Title: ATP-dependent rna helicase ded1 (RHTO_04741) in Rhodotorula toruloides

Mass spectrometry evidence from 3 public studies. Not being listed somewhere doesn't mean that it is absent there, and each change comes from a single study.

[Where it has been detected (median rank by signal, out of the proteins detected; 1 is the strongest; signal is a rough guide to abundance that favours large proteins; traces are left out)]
  cultured cells — no. 490 of 2800 (3 studies, 360 to 750)

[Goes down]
  Rhodotorula toruloides cells grown on xylose in batch bioreactors | 120 h stationary phase vs 48 h exponential phase | 2.7× (n=3)
  Rhodotorula toruloides cells grown on xylose in batch bioreactors | 168 h late stationary phase vs 48 h exponential phase | 3.1× (n=3)